Pcdh15 Protocadherin-15, Mus musculus [Q99PJ1]

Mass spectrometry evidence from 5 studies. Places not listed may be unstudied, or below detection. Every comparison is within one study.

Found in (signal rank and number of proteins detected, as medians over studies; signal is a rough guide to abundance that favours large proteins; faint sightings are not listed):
• cortical GFP-negative cells  rank 460 of 3200 (1 study)
• retina  rank 3500 of 7500 (2 studies, 3400 to 3600)
• spermatocytes  rank 4300 of 7000 (1 study)
• round spermatids  rank 4500 of 7000 (1 study)
• IMG microglial cells  rank 5400 of 8300 (1 study)

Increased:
• early pachytene vs zygotene spermatocytes, in sorted male germ cells from mouse testis: 5.2x (n=3)

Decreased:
• zygotene vs leptotene spermatocytes, in sorted male germ cells from mouse testis: 280x (n=3)

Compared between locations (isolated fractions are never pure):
• GFP-positive interneurons vs GFP-negative cells, both from sham mice, in Mus musculus: 2.1x lower (n=6)